**Gallus gallus Sulfhydryl oxidase (QSOX2)**

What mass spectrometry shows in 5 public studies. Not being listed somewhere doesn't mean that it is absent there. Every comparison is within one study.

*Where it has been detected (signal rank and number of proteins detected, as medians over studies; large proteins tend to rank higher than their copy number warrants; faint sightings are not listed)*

DT40 cells [rank 2600 of 6100 (1 study)]
chondrogenic micromass culture [rank 2800 of 5900 (1 study)]
liver [rank 3300 of 5300 (1 study)]
midbrain [rank 3600 of 5800 (1 study)]

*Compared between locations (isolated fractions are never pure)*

Gallus gallus embryo cells; migrasomes (collagen) vs cell body: 2.8-fold higher (n=3)